ZNF225 – Zinc finger protein 225 in Homo sapiens [Q9UK10]

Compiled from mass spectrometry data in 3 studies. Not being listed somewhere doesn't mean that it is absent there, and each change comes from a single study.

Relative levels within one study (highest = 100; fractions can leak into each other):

COG-LL-394h cells 100, NALM-6 cells 83, RPMI-8402 cells 76, COG-LL-332h cells 67, down to Jurkat cells 20

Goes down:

induced hepatocytes differentiated from human iPSCs in culture vs human induced pluripotent stem cells | induced hepatocytes vs iPSCs, both control | 3.5-fold (n=5)
human induced pluripotent stem cells differentiated into keratinocytes in culture | passage 0 vs day 17 of differentiation | 1.9-fold (n=5)